**Rmdn1 (Regulator of microtubule dynamics protein 1), Mesocricetus auratus**

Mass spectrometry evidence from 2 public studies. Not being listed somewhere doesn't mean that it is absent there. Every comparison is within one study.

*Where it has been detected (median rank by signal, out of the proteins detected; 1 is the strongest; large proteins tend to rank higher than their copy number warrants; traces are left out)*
• inferior colliculus — #1400 of 5000 (1 study)
• BHK-21 cells — #2700 of 7000 (1 study)

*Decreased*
• 4 °C cold exposure vs 37 °C — hamster BHK-21 fibroblast cells — 1.4-fold (n=4)